== ZDS1 Protein ZDS1, Saccharomyces cerevisiae ==

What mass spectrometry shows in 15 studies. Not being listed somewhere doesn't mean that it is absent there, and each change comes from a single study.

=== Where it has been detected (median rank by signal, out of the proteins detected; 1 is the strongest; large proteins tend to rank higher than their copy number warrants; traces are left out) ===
* cultured cells	#2400 of 4100 (13 studies, middle half 1900 to 2700)

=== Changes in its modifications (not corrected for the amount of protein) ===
* S114 phosphorylation (P50111): Saccharomyces cerevisiae wild-type cells grown in synthetic dextrose complete medium | nitrogen starvation vs exponential growth, wild type | 2.3-fold lower (n=6)
* S136 phosphorylation (P50111): Saccharomyces cerevisiae wild-type cells grown in synthetic dextrose complete medium | nitrogen starvation vs exponential growth, wild type | 1.9-fold lower (n=6)
* S240 phosphorylation (P50111): Saccharomyces cerevisiae wild-type cells grown in synthetic dextrose complete medium | nitrogen starvation vs exponential growth, wild type | 1.6-fold lower (n=6)
* S277 phosphorylation (P50111): W303 Saccharomyces cerevisiae cells synchronized in G1 with alpha factor and released | nocodazole mitotic arrest (90 min) vs early S-phase (30 min) after release from G1 | 1.3-fold higher (n=3)
* S277 phosphorylation (P50111): Saccharomyces cerevisiae wild-type cells grown in synthetic dextrose complete medium | nitrogen starvation vs exponential growth, wild type | 2.2-fold lower (n=6)
* S307 phosphorylation (P50111): Saccharomyces cerevisiae wild-type cells grown in synthetic dextrose complete medium | nitrogen starvation vs exponential growth, wild type | 2.1-fold lower (n=6)
* S311 phosphorylation (P50111): Saccharomyces cerevisiae wild-type cells grown in synthetic dextrose complete medium | nitrogen starvation vs exponential growth, wild type | 2.1-fold lower (n=6)
* S413 phosphorylation (P50111): Saccharomyces cerevisiae wild-type cells grown in synthetic dextrose complete medium | nitrogen starvation vs exponential growth, wild type | 1.6-fold lower (n=6)
* S710 phosphorylation (P50111): Saccharomyces cerevisiae wild-type cells grown in synthetic dextrose complete medium | nitrogen starvation vs exponential growth, wild type | 1.6-fold higher (n=6)
* S76 phosphorylation (P50111): Saccharomyces cerevisiae wild-type cells grown in synthetic dextrose complete medium | nitrogen starvation vs exponential growth, wild type | 2.9-fold lower (n=6)
* T730 phosphorylation (P50111): Saccharomyces cerevisiae wild-type cells grown in synthetic dextrose complete medium | nitrogen starvation vs exponential growth, wild type | 1.6-fold lower (n=6)
* Y241 phosphorylation (P50111): Saccharomyces cerevisiae BY4741 cells | starvation vs exponential growth | 3.5-fold lower (n=2)